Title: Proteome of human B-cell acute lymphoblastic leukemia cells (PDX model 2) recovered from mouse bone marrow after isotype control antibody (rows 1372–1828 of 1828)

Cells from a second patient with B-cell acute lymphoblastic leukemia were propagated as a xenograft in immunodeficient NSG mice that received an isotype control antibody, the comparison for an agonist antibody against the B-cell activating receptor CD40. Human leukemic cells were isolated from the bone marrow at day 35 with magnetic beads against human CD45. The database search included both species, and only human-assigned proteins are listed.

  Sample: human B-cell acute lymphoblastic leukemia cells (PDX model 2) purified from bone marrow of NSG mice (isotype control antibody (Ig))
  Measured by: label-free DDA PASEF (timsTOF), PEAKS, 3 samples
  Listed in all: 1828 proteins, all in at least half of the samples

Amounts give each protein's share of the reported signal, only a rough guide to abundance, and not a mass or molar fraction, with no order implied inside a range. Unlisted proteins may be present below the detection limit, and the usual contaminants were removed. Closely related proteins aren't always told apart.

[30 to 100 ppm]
gene,protein id,protein
AAGAB,Q6PD74,Alpha- and gamma-adaptin-binding protein p34
AGO2,Q9UKV8,Protein argonaute-2
CD79A,P11912,B-cell antigen receptor complex-associated protein alpha chain
CLTA,P09496,Clathrin light chain A
CORO1B,Q9BR76,Coronin-1B
CYBA,P13498,Cytochrome b-245 light chain
DCUN1D1,Q96GG9,DCN1-like protein 1
DDX54,Q8TDD1,ATP-dependent RNA helicase DDX54
DNAJB11,Q9UBS4,DnaJ homolog subfamily B member 11
EIF1AX,P47813,"Eukaryotic translation initiation factor 1A, X-chromosomal"
FAM120A,Q9NZB2,Constitutive coactivator of PPAR-gamma-like protein 1
FANCI,Q9NVI1,Fanconi anemia group I protein
GLRX5,Q86SX6,"Glutaredoxin-related protein 5, mitochondrial"
GLUL,P15104,Glutamine synthetase
GMDS,O60547,"GDP-mannose 4,6 dehydratase"
GNAI2,P04899,Guanine nucleotide-binding protein G(i) subunit alpha-2
GTF2E2,P29084,Transcription initiation factor IIE subunit beta
GYG1,P46976,Glycogenin-1
HDHD2,Q9H0R4,Haloacid dehalogenase-like hydrolase domain-containing protein 2
HIRIP3,Q9BW71,HIRA-interacting protein 3
IDH3A,P50213,"Isocitrate dehydrogenase [NAD] subunit alpha, mitochondrial"
INTS3,Q68E01,Integrator complex subunit 3
KPNA3,O00505,Importin subunit alpha-4
LMAN2,Q12907,Vesicular integral-membrane protein VIP36
MCAT,Q8IVS2,"Malonyl-CoA-acyl carrier protein transacylase, mitochondrial"
MORF4L1,Q9UBU8,Mortality factor 4-like protein 1
MRPL21,Q7Z2W9,Large ribosomal subunit protein bL21m
MRPL22,Q9NWU5,Large ribosomal subunit protein uL22m
MRPL37,Q9BZE1,Large ribosomal subunit protein mL37
MRPL38,Q96DV4,Large ribosomal subunit protein mL38
NAT10,Q9H0A0,RNA cytidine acetyltransferase
NDUFB4,O95168,NADH dehydrogenase [ubiquinone] 1 beta subcomplex subunit 4
NFS1,Q9Y697,Cysteine desulfurase
NOP16,Q9Y3C1,Nucleolar protein 16
NPM3,O75607,Nucleoplasmin-3
NUSAP1,Q9BXS6,Nucleolar and spindle-associated protein 1
OGFOD1,Q8N543,Prolyl 3-hydroxylase OGFOD1
PDCL3,Q9H2J4,Phosducin-like protein 3
PDHA2,P29803,"Pyruvate dehydrogenase E1 component subunit alpha, testis-specific form, mitochondrial"
PNO1,Q9NRX1,RNA-binding protein PNO1
PPP2R5D,Q14738,Serine/threonine-protein phosphatase 2A 56 kDa regulatory subunit delta isoform
PPP2R5E,Q16537,Serine/threonine-protein phosphatase 2A 56 kDa regulatory subunit epsilon isoform
PRMT3,O60678,Protein arginine N-methyltransferase 3
PSMB10,P40306,Proteasome subunit beta type-10
RAB5C,P51148,Ras-related protein Rab-5C
RAB6A,P20340,Ras-related protein Rab-6A
RANBP1,P43487,Ran-specific GTPase-activating protein
RFTN1,Q14699,Raftlin
RNF2,Q99496,E3 ubiquitin-protein ligase RING2
SAP30,O75446,Histone deacetylase complex subunit SAP30
SCAMP2,O15127,Secretory carrier-associated membrane protein 2
SEPTIN11,Q9NVA2,Septin-11
SLC25A22,Q9H936,Mitochondrial glutamate carrier 1
SNAP29,O95721,Synaptosomal-associated protein 29
SPCS2,Q15005,Signal peptidase complex subunit 2
TAP2,Q03519,Antigen peptide transporter 2
TBC1D15,Q8TC07,TBC1 domain family member 15
TELO2,Q9Y4R8,Telomere length regulation protein TEL2 homolog
TMED2,Q15363,Transmembrane emp24 domain-containing protein 2
TRAPPC3,O43617,Trafficking protein particle complex subunit 3
TXLNG,Q9NUQ3,Gamma-taxilin
TXNRD2,Q9NNW7,"Thioredoxin reductase 2, mitochondrial"
UBE2V1,Q13404,Ubiquitin-conjugating enzyme E2 variant 1
UBL5,Q9BZL1,Ubiquitin-like protein 5
UFD1,Q92890,Ubiquitin recognition factor in ER-associated degradation protein 1
WAS,P42768,Actin nucleation-promoting factor WAS
YEATS4,O95619,YEATS domain-containing protein 4
YWHAH,Q04917,14-3-3 protein eta

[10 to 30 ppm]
gene,accession,description
ABCB7,O75027,"Iron-sulfur clusters transporter ABCB7, mitochondrial"
ABHD12,Q8N2K0,Lysophosphatidylserine lipase ABHD12
ABT1,Q9ULW3,Activator of basal transcription 1
ACAA1,P09110,"3-ketoacyl-CoA thiolase, peroxisomal"
ACAD8,Q9UKU7,"Isobutyryl-CoA dehydrogenase, mitochondrial"
ACTBL2,Q562R1,Beta-actin-like protein 2
ACTR10,Q9NZ32,Actin-related protein 10
ACYP1,P07311,Acylphosphatase-1
ADA,P00813,Adenosine deaminase
ADISSP,Q9GZN8,Adipose-secreted signaling protein
AGFG1,P52594,Arf-GAP domain and FG repeat-containing protein 1
AGMAT,Q9BSE5,"Guanidino acid hydrolase, mitochondrial"
AHNAK,Q09666,Neuroblast differentiation-associated protein AHNAK
AKAP8,O43823,A-kinase anchor protein 8
ALDH1B1,P30837,"Aldehyde dehydrogenase X, mitochondrial"
ALG5,Q9Y673,Dolichyl-phosphate beta-glucosyltransferase
ANAPC7,Q9UJX3,Anaphase-promoting complex subunit 7
ANKFY1,Q9P2R3,Rabankyrin-5
ARCN1,P48444,Coatomer subunit delta
ARF4,P18085,ADP-ribosylation factor 4
ARFGEF2,Q9Y6D5,Brefeldin A-inhibited guanine nucleotide-exchange protein 2
ARHGAP15,Q53QZ3,Rho GTPase-activating protein 15
ARHGEF6,Q15052,Rho guanine nucleotide exchange factor 6
ARL1,P40616,ADP-ribosylation factor-like protein 1
ARMC10,Q8N2F6,Armadillo repeat-containing protein 10
ARMT1,Q9H993,Damage-control phosphatase ARMT1
ARPC5,O15511,Actin-related protein 2/3 complex subunit 5
ARPP19,P56211,cAMP-regulated phosphoprotein 19
ASF1A,Q9Y294,Histone chaperone ASF1A
ASMTL,O95671,Probable bifunctional dTTP/UTP pyrophosphatase/methyltransferase protein
ASPSCR1,Q9BZE9,Tether containing UBX domain for GLUT4
ATXN3,P54252,Ataxin-3
B4GALT1,P15291,"Beta-1,4-galactosyltransferase 1"
BABAM2,Q9NXR7,BRISC and BRCA1-A complex member 2
BCR,P11274,Breakpoint cluster region protein
BRAT1,Q6PJG6,Integrator complex assembly factor BRAT1
C11orf98,E9PRG8,Uncharacterized protein C11orf98
C19orf25,Q9UFG5,UPF0449 protein C19orf25
CARD11,Q9BXL7,Caspase recruitment domain-containing protein 11
CCDC51,Q96ER9,Mitochondrial potassium channel
CCDC97,Q96F63,Coiled-coil domain-containing protein 97
CD22,P20273,B-cell receptor CD22
CD37,P11049,Leukocyte antigen CD37
CD40,P25942,Tumor necrosis factor receptor superfamily member 5
CD47,Q08722,Leukocyte surface antigen CD47
CD72,P21854,B-cell differentiation antigen CD72
CDK13,Q14004,Cyclin-dependent kinase 13
CEP41,Q9BYV8,Centrosomal protein of 41 kDa
CFAP298,P57076,Cilia- and flagella-associated protein 298
CHMP2A,O43633,Charged multivesicular body protein 2a
CHMP2B,Q9UQN3,Charged multivesicular body protein 2b
CHRAC1,Q9NRG0,Chromatin accessibility complex protein 1
CLASP2,O75122,CLIP-associating protein 2
CLPB,Q9H078,Mitochondrial disaggregase
CLTB,P09497,Clathrin light chain B
CNOT2,Q9NZN8,CCR4-NOT transcription complex subunit 2
COQ8A,Q8NI60,"Atypical kinase COQ8A, mitochondrial"
COTL1,Q14019,Coactosin-like protein
CPOX,P36551,"Oxygen-dependent coproporphyrinogen-III oxidase, mitochondrial"
CSTF2T,Q9H0L4,Cleavage stimulation factor subunit 2 tau variant
CUL2,Q13617,Cullin-2
CUL4B,Q13620,Cullin-4B
CUL5,Q93034,Cullin-5
CUX1,Q13948,Protein CASP
CWC15,Q9P013,Spliceosome-associated protein CWC15 homolog
DDOST,P39656,Dolichyl-diphosphooligosaccharide--protein glycosyltransferase 48 kDa subunit
DDX19B,Q9UMR2,ATP-dependent RNA helicase DDX19B
DDX46,Q7L014,Probable ATP-dependent RNA helicase DDX46
DDX56,Q9NY93,Probable ATP-dependent RNA helicase DDX56
DHX16,O60231,Pre-mRNA-splicing factor ATP-dependent RNA helicase DHX16
DHX36,Q9H2U1,ATP-dependent DNA/RNA helicase DHX36
DIDO1,Q9BTC0,Death-inducer obliterator 1
DRAP1,Q14919,Dr1-associated corepressor
DUSP12,Q9UNI6,Dual specificity protein phosphatase 12
ECPAS,Q5VYK3,Proteasome adapter and scaffold protein ECM29
EIF2AK2,P19525,"Interferon-induced, double-stranded RNA-activated protein kinase"
EIF2D,P41214,Eukaryotic translation initiation factor 2D
ELP1,O95163,Elongator complex protein 1
ELP2,Q6IA86,Elongator complex protein 2
EMC1,Q8N766,ER membrane protein complex subunit 1
EML4,Q9HC35,Echinoderm microtubule-associated protein-like 4
EP300,Q09472,Histone acetyltransferase p300
EPS15,P42566,Epidermal growth factor receptor substrate 15
EPS15L1,Q9UBC2,Epidermal growth factor receptor substrate 15-like 1
ERAL1,O75616,"GTPase Era, mitochondrial"
ETFDH,Q16134,"Electron transfer flavoprotein-ubiquinone oxidoreductase, mitochondrial"
EVL,Q9UI08,Ena/VASP-like protein
FAF1,Q9UNN5,FAS-associated factor 1
FAM3C,Q92520,Protein FAM3C
FAR1,Q8WVX9,Fatty acyl-CoA reductase 1
FECH,P22830,"Ferrochelatase, mitochondrial"
FN3KRP,Q9HA64,Ketosamine-3-kinase
FNBP4,Q8N3X1,Formin-binding protein 4
FNTA,P49354,Protein farnesyltransferase/geranylgeranyltransferase type-1 subunit alpha
FOXK2,Q01167,Forkhead box protein K2
GABARAP,O95166,Gamma-aminobutyric acid receptor-associated protein
GGH,Q92820,Gamma-glutamyl hydrolase
GHITM,Q9H3K2,Growth hormone-inducible transmembrane protein
GINS4,Q9BRT9,DNA replication complex GINS protein SLD5
GLA,P06280,Alpha-galactosidase A
GNB1L,Q9BYB4,Guanine nucleotide-binding protein subunit beta-like protein 1
GOLGB1,Q14789,Golgin subfamily B member 1
GPATCH4,Q5T3I0,G patch domain-containing protein 4
GPX4,P36969,Phospholipid hydroperoxide glutathione peroxidase GPX4
GTF2B,Q00403,Transcription initiation factor IIB
GTF2IRD2,Q86UP8,General transcription factor II-I repeat domain-containing protein 2A
GTF3C3,Q9Y5Q9,General transcription factor 3C polypeptide 3
GTF3C5,Q9Y5Q8,General transcription factor 3C polypeptide 5
GTPBP4,Q9BZE4,GTP-binding protein 4
HAUS6,Q7Z4H7,HAUS augmin-like complex subunit 6
HCK,P08631,Tyrosine-protein kinase HCK
HLA-DPA1,P20036,"HLA class II histocompatibility antigen, DP alpha 1 chain"
HLA-DRB1,P01911,"HLA class II histocompatibility antigen, DRB1 beta chain"
HM13,Q8TCT9,Signal peptide peptidase
HMBS,P08397,Porphobilinogen deaminase
HSD17B8,Q92506,(3R)-3-hydroxyacyl-CoA dehydrogenase
HSDL2,Q6YN16,Hydroxysteroid dehydrogenase-like protein 2
ICAM1,P05362,Intercellular adhesion molecule 1
ICAM3,P32942,Intercellular adhesion molecule 3
IDH1,O75874,Isocitrate dehydrogenase [NADP] cytoplasmic
IDH3G,P51553,"Isocitrate dehydrogenase [NAD] subunit gamma, mitochondrial"
IKBKG,Q9Y6K9,NF-kappa-B essential modulator
IRGQ,Q8WZA9,Immunity-related GTPase family Q protein
ISY1,Q9ULR0,Pre-mRNA-splicing factor ISY1 homolog
ITGB1,P05556,Integrin beta-1
KAT7,O95251,Histone acetyltransferase KAT7
KAT8,Q9H7Z6,Histone acetyltransferase KAT8
KCNAB2,Q13303,Voltage-gated potassium channel subunit beta-2
KDM4B,O94953,Lysine-specific demethylase 4B
KEAP1,Q14145,Kelch-like ECH-associated protein 1
KIF4A,O95239,Chromosome-associated kinesin KIF4A
KPNA5,O15131,Importin subunit alpha-6
KRI1,Q8N9T8,Protein KRI1 homolog
KRT87P,A6NCN2,Putative keratin-87 protein
L2HGDH,Q9H9P8,"L-2-hydroxyglutarate dehydrogenase, mitochondrial"
LAMP2,P13473,Lysosome-associated membrane glycoprotein 2
LAMTOR2,Q9Y2Q5,Ragulator complex protein LAMTOR2
LARS2,Q15031,"Leucine--tRNA ligase, mitochondrial"
LDAH,Q9H6V9,Lipid droplet-associated hydrolase
LPXN,O60711,Leupaxin
LSM14B,Q9BX40,Protein LSM14 homolog B
LYAR,Q9NX58,Cell growth-regulating nucleolar protein
MAVS,Q7Z434,Mitochondrial antiviral-signaling protein
MCMBP,Q9BTE3,Mini-chromosome maintenance complex-binding protein
METTL1,Q9UBP6,tRNA (guanine-N(7)-)-methyltransferase
MGME1,Q9BQP7,Mitochondrial genome maintenance exonuclease 1
MGMT,P16455,Methylated-DNA--protein-cysteine methyltransferase
MLH1,P40692,DNA mismatch repair protein Mlh1
MLLT11,Q13015,Protein AF1q
MMS19,Q96T76,MMS19 nucleotide excision repair protein homolog
MRPL19,P49406,Large ribosomal subunit protein bL19m
MRPL2,Q5T653,Large ribosomal subunit protein uL2m
MRPL33,O75394,Large ribosomal subunit protein bL33m
MRPL53,Q96EL3,Large ribosomal subunit protein mL53
MRPL58,Q14197,Large ribosomal subunit protein mL62
MRPS12,O15235,Small ribosomal subunit protein uS12m
MRPS15,P82914,Small ribosomal subunit protein uS15m
MRPS21,P82921,Small ribosomal subunit protein bS21m
MRPS5,P82675,Small ribosomal subunit protein uS5m
MRPS6,P82932,Small ribosomal subunit protein bS6m
MTA3,Q9BTC8,Metastasis-associated protein MTA3
MTX2,O75431,Metaxin-2
MYH4,Q9Y623,Myosin-4
NAPG,Q99747,Gamma-soluble NSF attachment protein
NDUFAF2,Q8N183,NADH dehydrogenase [ubiquinone] 1 alpha subcomplex assembly factor 2
NDUFAF4,Q9P032,NADH dehydrogenase [ubiquinone] 1 alpha subcomplex assembly factor 4
NDUFS5,O43920,NADH dehydrogenase [ubiquinone] iron-sulfur protein 5
NDUFV1,P49821,"NADH dehydrogenase [ubiquinone] flavoprotein 1, mitochondrial"
NDUFV2,P19404,"NADH dehydrogenase [ubiquinone] flavoprotein 2, mitochondrial"
NECAP2,Q9NVZ3,Adaptin ear-binding coat-associated protein 2
NFYC,Q13952,Nuclear transcription factor Y subunit gamma
NGLY1,Q96IV0,Peptide-N(4)-(N-acetyl-beta-glucosaminyl)asparagine amidase
NHLRC2,Q8NBF2,NHL repeat-containing protein 2
NLE1,Q9NVX2,Notchless protein homolog 1
NSMCE1,Q8WV22,Non-structural maintenance of chromosomes element 1 homolog
NSUN5P1,Q3KNT7,Putative NOL1/NOP2/Sun domain family member 5B
NUCB1,Q02818,Nucleobindin-1
NUDT19,A8MXV4,Acyl-coenzyme A diphosphatase NUDT19
NUP133,Q8WUM0,Nuclear pore complex protein Nup133
OSTF1,Q92882,Osteoclast-stimulating factor 1
PAM16,Q9Y3D7,Mitochondrial import inner membrane translocase subunit TIM16
PAWR,Q96IZ0,PRKC apoptosis WT1 regulator protein
PCF11,O94913,Pre-mRNA cleavage complex 2 protein Pcf11
PDF,Q9HBH1,"Peptide deformylase, mitochondrial"
PDPR,Q8NCN5,"Pyruvate dehydrogenase phosphatase regulatory subunit, mitochondrial"
PEA15,Q15121,Astrocytic phosphoprotein PEA-15
PEX19,P40855,Peroxisomal biogenesis factor 19
PHAX,Q9H814,Phosphorylated adapter RNA export protein
PKN1,Q16512,Serine/threonine-protein kinase N1
PMF1,Q6P1K2,Polyamine-modulated factor 1
PNKP,Q96T60,Bifunctional polynucleotide phosphatase/kinase
POLR2C,P19387,DNA-directed RNA polymerase II subunit RPB3
POLR2L,P62875,"DNA-directed RNA polymerases I, II, and III subunit RPABC5"
POU2F2,P09086,"POU domain, class 2, transcription factor 2"
PPP1R7,Q15435,Protein phosphatase 1 regulatory subunit 7
PPP4R2,Q9NY27,Serine/threonine-protein phosphatase 4 regulatory subunit 2
PPP6R1,Q9UPN7,Serine/threonine-protein phosphatase 6 regulatory subunit 1
PRIM2,P49643,DNA primase large subunit
PRKAA1,Q13131,5'-AMP-activated protein kinase catalytic subunit alpha-1
PRKACA,P17612,cAMP-dependent protein kinase catalytic subunit alpha
PRKCA,P17252,Protein kinase C alpha type
PRKD2,Q9BZL6,Serine/threonine-protein kinase D2
PRRC2A,P48634,Protein PRRC2A
PSAP,P07602,Prosaposin
PTDSS1,P48651,Phosphatidylserine synthase 1
PTRH2,Q9Y3E5,"Peptidyl-tRNA hydrolase 2, mitochondrial"
RAB8B,Q92930,Ras-related protein Rab-8B
RABGAP1,Q9Y3P9,Rab GTPase-activating protein 1
RAC2,P15153,Ras-related C3 botulinum toxin substrate 2
RAD18,Q9NS91,E3 ubiquitin-protein ligase RAD18
RBBP5,Q15291,Retinoblastoma-binding protein 5
RBM7,Q9Y580,RNA-binding protein 7
RCN2,Q14257,Reticulocalbin-2
RDH14,Q9HBH5,Retinol dehydrogenase 14
RHOT2,Q8IXI1,Mitochondrial Rho GTPase 2
RNGTT,O60942,mRNA-capping enzyme
RNPEP,Q9H4A4,Aminopeptidase B
ROCK1,Q13464,Rho-associated protein kinase 1
ROR1,Q01973,Inactive tyrosine-protein kinase transmembrane receptor ROR1
RPIA,P49247,Ribose-5-phosphate isomerase
RPL36A,P83881,Large ribosomal subunit protein eL42
RPL36AL,Q969Q0,Ribosomal protein eL42-like
RPS6KA1,Q15418,Ribosomal protein S6 kinase alpha-1
RRP1,P56182,Ribosomal RNA processing protein 1 homolog A
RSL1D1,O76021,Ribosomal L1 domain-containing protein 1
SAP30BP,Q9UHR5,SAP30-binding protein
SDF2L1,Q9HCN8,Stromal cell-derived factor 2-like protein 1
SENP3,Q9H4L4,Sentrin-specific protease 3
SIGMAR1,Q99720,Sigma non-opioid intracellular receptor 1
SIPA1,Q96FS4,Signal-induced proliferation-associated protein 1
SKIC2,Q15477,Superkiller complex protein 2
SLC25A12,O75746,"Electrogenic aspartate/glutamate antiporter SLC25A12, mitochondrial"
SLC2A5,P22732,"Solute carrier family 2, facilitated glucose transporter member 5"
SLC35A4,L0R6Q1,SLC35A4 upstream open reading frame protein
SLC4A1AP,Q9BWU0,Kanadaptin
SNX27,Q96L92,Sorting nexin-27
SPC24,Q8NBT2,Kinetochore protein Spc24
SPCS3,P61009,Signal peptidase complex subunit 3
SRPRB,Q9Y5M8,Signal recognition particle receptor subunit beta
SS18,Q15532,Protein SSXT
STAT1,P42224,Signal transducer and activator of transcription 1-alpha/beta
TBC1D5,Q92609,TBC1 domain family member 5
TBL3,Q12788,Transducin beta-like protein 3
TCF4,P15884,Transcription factor 4
TFB2M,Q9H5Q4,"Dimethyladenosine transferase 2, mitochondrial"
TFG,Q92734,Protein TFG
TFIP11,Q9UBB9,Tuftelin-interacting protein 11
THOC5,Q13769,THO complex subunit 5
THUMPD3,Q9BV44,tRNA (guanine(6)-N(2))-methyltransferase THUMP3
TKFC,Q3LXA3,Triokinase/FMN cyclase
TMED4,Q7Z7H5,Transmembrane emp24 domain-containing protein 4
TMOD3,Q9NYL9,Tropomodulin-3
TMT1A,Q9H8H3,Thiol S-methyltransferase TMT1A
TNNC2,P02585,"Troponin C, skeletal muscle"
TOP2A,P11388,DNA topoisomerase 2-alpha
TOR1AIP1,Q5JTV8,Torsin-1A-interacting protein 1
TP53BP1,Q12888,TP53-binding protein 1
TPM2,P07951,Tropomyosin beta chain
TRIAP1,O43715,TP53-regulated inhibitor of apoptosis 1
TRIM65,Q6PJ69,E3 ubiquitin-protein ligase TRIM65
TSTD1,Q8NFU3,Thiosulfate:glutathione sulfurtransferase
TTC27,Q6P3X3,Tetratricopeptide repeat protein 27
TXNDC9,O14530,Thioredoxin domain-containing protein 9
UBA52,P62987,Ubiquitin-ribosomal protein eL40 fusion protein
UBQLN4,Q9NRR5,Ubiquilin-4
UBXN4,Q92575,UBX domain-containing protein 4
UQCC2,Q9BRT2,Ubiquinol-cytochrome c reductase complex assembly factor 2
UQCRFS1,P47985,"Cytochrome b-c1 complex subunit Rieske, mitochondrial"
UQCRQ,O14949,Cytochrome b-c1 complex subunit 8
USF1,P22415,Upstream stimulatory factor 1
USP48,Q86UV5,Ubiquitin carboxyl-terminal hydrolase 48
UTP14A,Q9BVJ6,U3 small nucleolar RNA-associated protein 14 homolog A
VASP,P50552,Vasodilator-stimulated phosphoprotein
VPS26B,Q4G0F5,Vacuolar protein sorting-associated protein 26B
WAPL,Q7Z5K2,Wings apart-like protein homolog
WFS1,O76024,Wolframin
WRNIP1,Q96S55,ATPase WRNIP1
YKT6,O15498,Synaptobrevin homolog YKT6
YTHDC2,Q9H6S0,3'-5' RNA helicase YTHDC2
ZC3H18,Q86VM9,Zinc finger CCCH domain-containing protein 18
ZC3HC1,Q86WB0,Zinc finger C3HC-type protein 1
ZNF883,P0CG24,Zinc finger protein 883

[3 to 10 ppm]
gene name,accession,name
ABCB10,Q9NRK6,"ATP-binding cassette sub-family B member 10, mitochondrial"
ABCB8,Q9NUT2,Mitochondrial potassium channel ATP-binding subunit
ALG1,Q9BT22,Chitobiosyldiphosphodolichol beta-mannosyltransferase
ANAPC4,Q9UJX5,Anaphase-promoting complex subunit 4
ARID1B,Q8NFD5,AT-rich interactive domain-containing protein 1B
ARL2,P36404,ADP-ribosylation factor-like protein 2
ARL6IP5,O75915,PRA1 family protein 3
ASAH1,Q13510,Acid ceramidase
ATAD3C,Q5T2N8,ATPase family AAA domain-containing protein 3C
ATP5F1E,P56381,"ATP synthase F(1) complex subunit epsilon, mitochondrial"
ATP6V1C1,P21283,V-type proton ATPase subunit C 1
BCL2L1,Q07817,Bcl-2-like protein 1
BIN1,O00499,Myc box-dependent-interacting protein 1
BIRC6,Q9NR09,Dual E2 ubiquitin-conjugating enzyme/E3 ubiquitin-protein ligase BIRC6
BLVRB,P30043,Flavin reductase (NADPH)
BOD1L1,Q8NFC6,Biorientation of chromosomes in cell division protein 1-like 1
BPTF,Q12830,Nucleosome-remodeling factor subunit BPTF
CAST,P20810,Calpastatin
CDC73,Q6P1J9,Parafibromin
CIP2A,Q8TCG1,Protein CIP2A
CKB,P12277,Creatine kinase B-type
CLTCL1,P53675,Clathrin heavy chain 2
CMAS,Q8NFW8,N-acylneuraminate cytidylyltransferase
COQ7,Q99807,"NADPH-dependent 3-demethoxyubiquinone 3-hydroxylase, mitochondrial"
CPT2,P23786,"Carnitine O-palmitoyltransferase 2, mitochondrial"
CRK,P46108,Adapter molecule crk
DBT,P11182,"Lipoamide acyltransferase component of branched-chain alpha-keto acid dehydrogenase complex, mitochondrial"
DDX50,Q9BQ39,ATP-dependent RNA helicase DDX50
DGUOK,Q16854,"Deoxyguanosine kinase, mitochondrial"
DHX37,Q8IY37,Probable ATP-dependent RNA helicase DHX37
DNTTIP2,Q5QJE6,Deoxynucleotidyltransferase terminal-interacting protein 2
EIF1AY,O14602,"Eukaryotic translation initiation factor 1A, Y-chromosomal"
EIF4EBP2,Q13542,Eukaryotic translation initiation factor 4E-binding protein 2
ELF2,Q15723,ETS-related transcription factor Elf-2
EMC3,Q9P0I2,ER membrane protein complex subunit 3
EMC7,Q9NPA0,Endoplasmic reticulum membrane protein complex subunit 7
FASTKD5,Q7L8L6,"FAST kinase domain-containing protein 5, mitochondrial"
FLOT1,O75955,Flotillin-1
GGA1,Q9UJY5,ADP-ribosylation factor-binding protein GGA1
GPD1L,Q8N335,Glycerol-3-phosphate dehydrogenase 1-like protein
HIBCH,Q6NVY1,"3-hydroxyisobutyryl-CoA hydrolase, mitochondrial"
HLA-A,P04439,"HLA class I histocompatibility antigen, A alpha chain"
HLA-C,P10321,"HLA class I histocompatibility antigen, C alpha chain"
HSP90AA4P,Q58FG1,Putative heat shock protein HSP 90-alpha A4
IAH1,Q2TAA2,Isoamyl acetate-hydrolyzing esterase 1 homolog
INTS13,Q9NVM9,Integrator complex subunit 13
KLHL14,Q9P2G3,Kelch-like protein 14
KNTC1,P50748,Kinetochore-associated protein 1
LIG4,P49917,DNA ligase 4
MACROH2A1,O75367,Core histone macro-H2A.1
MAGOHB,Q96A72,Protein mago nashi homolog 2
MDC1,Q14676,Mediator of DNA damage checkpoint protein 1
METTL3,Q86U44,N(6)-adenosine-methyltransferase catalytic subunit METTL3
MPP1,Q00013,55 kDa erythrocyte membrane protein
MRPL1,Q9BYD6,Large ribosomal subunit protein uL1m
MRPS11,P82912,Small ribosomal subunit protein uS11m
MRPS30,Q9NP92,Large ribosomal subunit protein mL65
MRPS34,P82930,Small ribosomal subunit protein mS34
NCK1,P16333,SH2/SH3 adapter protein NCK1
NDUFB1,O75438,NADH dehydrogenase [ubiquinone] 1 beta subcomplex subunit 1
NDUFB8,O95169,"NADH dehydrogenase [ubiquinone] 1 beta subcomplex subunit 8, mitochondrial"
NOP14,P78316,Nucleolar protein 14
NRAS,P01111,GTPase NRas
NSDHL,Q15738,"Sterol-4-alpha-carboxylate 3-dehydrogenase, decarboxylating"
NT5C3A,Q9H0P0,Cytosolic 5'-nucleotidase 3A
NUDCD3,Q8IVD9,NudC domain-containing protein 3
NUDT9,Q9BW91,"ADP-ribose pyrophosphatase, mitochondrial"
NXT1,Q9UKK6,NTF2-related export protein 1
ORC3,Q9UBD5,Origin recognition complex subunit 3
OS9,Q13438,Protein OS-9
PALS2,Q9NZW5,Protein PALS2
PDCD11,Q14690,Protein RRP5 homolog
PGRMC1,O00264,Membrane-associated progesterone receptor component 1
PIK3R4,Q99570,Phosphoinositide 3-kinase regulatory subunit 4
POP1,Q99575,Ribonucleases P/MRP protein subunit POP1
PPFIBP2,Q8ND30,Liprin-beta-2
PSME4,Q14997,Proteasome activator complex subunit 4
PYCR1,P32322,"Pyrroline-5-carboxylate reductase 1, mitochondrial"
RBBP9,O75884,Serine hydrolase RBBP9
RBM4B,Q9BQ04,RNA-binding protein 4B
RHEB,Q15382,GTP-binding protein Rheb
RIOX2,Q8IUF8,Ribosomal oxygenase 2
RMDN1,Q96DB5,Regulator of microtubule dynamics protein 1
RPL26L1,Q9UNX3,Ribosomal protein uL24-like
RTN3,O95197,Reticulon-3
S100A10,P60903,Protein S100-A10
SLC25A19,Q9HC21,Mitochondrial thiamine pyrophosphate carrier
SOAT1,P35610,Sterol O-acyltransferase 1
SPTLC2,O15270,Serine palmitoyltransferase 2
STAM2,O75886,Signal transducing adapter molecule 2
STOM,P27105,Stomatin
STT3B,Q8TCJ2,Dolichyl-diphosphooligosaccharide--protein glycosyltransferase subunit STT3B
STX12,Q86Y82,Syntaxin-12
SUCLA2,Q9P2R7,"Succinate--CoA ligase [ADP-forming] subunit beta, mitochondrial"
SUGP1,Q8IWZ8,SURP and G-patch domain-containing protein 1
SYNGR2,O43760,Synaptogyrin-2
TJP2,Q9UDY2,Tight junction protein 2
TMED3,Q9Y3Q3,Transmembrane emp24 domain-containing protein 3
TMEM214,Q6NUQ4,Transmembrane protein 214
TRAM1,Q15629,Translocating chain-associated membrane protein 1
TRRAP,Q9Y4A5,Transformation/transcription domain-associated protein
TUBB2A,Q13885,Tubulin beta-2A chain
TUBGCP2,Q9BSJ2,Gamma-tubulin complex component 2
UQCR10,Q9UDW1,Cytochrome b-c1 complex subunit 9
USP4,Q13107,Ubiquitin carboxyl-terminal hydrolase 4
WASHC4,Q2M389,WASH complex subunit 4
WDR55,Q9H6Y2,WD repeat-containing protein 55